## CL 73:8

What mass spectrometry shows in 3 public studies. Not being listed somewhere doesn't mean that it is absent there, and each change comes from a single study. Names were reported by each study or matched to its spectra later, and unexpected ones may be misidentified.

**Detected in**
- RCC4 cells (Homo sapiens); 1 study
- liver (Mus musculus); 1 study
- skeletal muscle (Mus musculus); 1 study
- heart (Mus musculus); 1 study

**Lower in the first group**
- aged (112 weeks) vs young (8 weeks) [femoral muscle of male C57BL/6J mice]: 1.6× (n=5)